## CTHT_0058450 – Eukaryotic translation initiation factor 4E-like protein, Chaetomium thermophilum

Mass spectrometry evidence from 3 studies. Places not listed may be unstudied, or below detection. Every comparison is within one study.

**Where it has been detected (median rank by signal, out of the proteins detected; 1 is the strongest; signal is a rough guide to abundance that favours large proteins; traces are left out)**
- cultured cells	no. 1300 of 5000 (1 study)
- mycelium	no. 2200 of 3700 (1 study)

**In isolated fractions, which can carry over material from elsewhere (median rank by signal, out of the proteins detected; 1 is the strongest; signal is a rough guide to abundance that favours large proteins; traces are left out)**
- cultured cells, high-molecular-weight SEC fractions	no. 280 of 3000 (1 study)